== Elongation factor 1-gamma (EEF1G) in Sus scrofa ==

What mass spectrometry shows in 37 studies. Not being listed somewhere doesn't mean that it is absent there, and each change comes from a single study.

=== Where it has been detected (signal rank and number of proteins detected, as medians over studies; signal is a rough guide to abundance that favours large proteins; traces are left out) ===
IPEC-J2 cells: no. 32 of 2000 (1 study)
IPEC-J2 cells (Sus scrofa with Salmonella enterica): no. 33 of 2100 (1 study)
pancreas: no. 130 of 6500 (2 studies, 120 to 140)
pancreatic ductal organoids: no. 140 of 8300 (1 study)
peripheral blood mononuclear cells: no. 120 of 2800 (1 study)
endometrium: no. 220 of 5100 (1 study)
lung: no. 230 of 4600 (1 study)
airway leukocytes: no. 180 of 2400 (1 study)
liver: no. 220 of 3700 (2 studies, 120 to 320)
jejunum (Sus scrofa domesticus with Porcine epidemic diarrhea virus): no. 150 of 1300 (1 study)
cerebral cortex: no. 290 of 4600 (1 study)
lung: no. 280 of 4200 (2 studies)
left ventricle: no. 340 of 5000 (1 study)
left atrium: no. 350 of 5200 (1 study)
jejunum: no. 290 of 3500 (1 study)
right ventricle: no. 360 of 5000 (1 study)
lung lower lobe: no. 290 of 3200 (1 study)
lung upper lobe: no. 290 of 2900 (1 study)
granulosa cells: no. 350 of 3700 (2 studies, 200 to 500)
jejunum: no. 210 of 1300 (1 study)
right atrium: no. 430 of 5200 (1 study)
caudate nucleus: no. 440 of 5100 (1 study)
cecum: no. 380 of 3500 (1 study)
stomach pylorus: no. 380 of 3000 (1 study)
skeletal muscle: no. 310 of 1900 (2 studies, 210 to 410)
distal colon: no. 410 of 3200 (1 study)
breast: no. 340 of 2200 (1 study)
anterior pituitary cells: no. 600 of 6400 (1 study)
artery: no. 340 of 2100 (1 study)
kidney: no. 460 of 3300 (1 study)
ileum: no. 460 of 3300 (1 study)
articular cartilage: no. 180 of 520 (1 study)
proximal colon: no. 500 of 3500 (1 study)
small intestine submucosa: no. 320 of 1300 (1 study)
retina: no. 230 of 630 (2 studies, 220 to 240)
vocal fold: no. 380 of 1600 (1 study)
stomach fundus: no. 510 of 2400 (1 study)
duodenum: no. 670 of 3500 (1 study)
heart left ventricle: no. 630 of 2400 (2 studies, 440 to 820)
heart: no. 680 of 2400 (1 study)
skeletal muscle: no. 530 of 780 (1 study)
fermented sausage (Sus scrofa with Lactococcus lactis): no. 910 of 1900 (1 study)
sperm: no. 1000 of 1800 (1 study)
glomerulus: no. 910 of 1400 (1 study)
sperm: no. 1100 of 1700 (1 study)

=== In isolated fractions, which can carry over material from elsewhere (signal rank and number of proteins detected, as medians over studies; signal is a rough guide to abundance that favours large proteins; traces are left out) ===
liver, cytosol: no. 220 of 1300 (1 study)
artery, decellularized extracellular matrix: no. 310 of 2400 (1 study)
gastric parietal cells, tubulovesicles: no. 540 of 2400 (1 study)
liver, microsomes: no. 480 of 1600 (1 study)
gastric parietal cells, stimulation-associated vesicles: no. 670 of 2400 (1 study)